## Human infant feces at 2 months of age compared with stool collected at birth

Stool was collected from infants in a community birth cohort in a peri-urban area of Dhaka, Bangladesh, first within the initial days of life and then at scheduled visits. The earliest samples were taken between 0 and 10 days after delivery, so they span meconium and transitional stool. Over the first months the gut is colonised by bacteria that deconjugate bile acids and ferment dietary sugars and amino acids.

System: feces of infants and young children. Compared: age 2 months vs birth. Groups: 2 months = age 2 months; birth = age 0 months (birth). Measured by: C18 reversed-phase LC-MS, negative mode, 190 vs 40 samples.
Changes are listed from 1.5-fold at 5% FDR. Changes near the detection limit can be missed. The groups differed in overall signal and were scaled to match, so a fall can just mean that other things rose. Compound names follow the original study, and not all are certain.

Of 75 compounds tested, 15 were higher and 13 lower in “2 months” than in “birth”.

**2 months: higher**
Phenyllactic acid: 9.9x, 184/190 agree; Lauric acid: 7x, 184/190 agree; Phytanic acid: 6.1x, 185/190 agree; alpha-Linolenic acid: 4.6x, 181/190 agree; Docosapentaenoic acid: 4.2x, 187/190 agree; Chenodeoxycholic acid: 3.7x, 189/190 agree; Cholic acid: 3.5x, 186/190 agree; N-Acetyltyrosine: 3.3x, 165/190 agree; Eicosapentaenoic acid: 3.1x, 171/190 agree; N-Acetylalanine: 2.7x, 173/189 agree; Linoleic acid: 2.5x, 180/190 agree; Eicosadienoic acid: 2.4x, 187/190 agree; Myristic acid: 1.9x, 172/190 agree; Eicosatrienoic acid: 1.7x, 181/190 agree.
Oleic acid: 1.5x, 179/190 agree.

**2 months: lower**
Taurohyodeoxycholic acid or Tauroursodeoxycholic acid: 810x, 147/147 agree; Taurochenodeoxycholic acid: 55x, 187/190 agree; Taurocholic acid: 48x, 188/190 agree; Glycocholic acid: 19x, 188/190 agree; Glycochenodeoxycholic acid: 16x, 175/184 agree; Ribothymidine: 14x, 107/112 agree; 2-Hydroxyhexadecanoic acid: 8.6x, 187/190 agree; Phenylacetylglutamine: 6.5x, 171/188 agree; Deoxycholic acid: 5.1x, 182/190 agree; Salicyluric acid: 4.7x, 94/100 agree; DHEA sulfate: 4.5x, 172/190 agree; Palmitoylethanolamide: 3.3x, 169/190 agree; 3-Methyladipic acid: 2.2x, 170/190 agree.

Taurine- and glycine-conjugated bile acids fall steeply while unconjugated cholic and chenodeoxycholic acids rise, consistent with bacterial bile salt hydrolase activity in the newly colonised gut. Phenyllactic acid, a product of lactic acid bacteria such as bifidobacteria that dominate the breastfed infant gut, shows the largest increase. Birth samples were gathered over the first ten days of life, so some may already reflect early colonisation.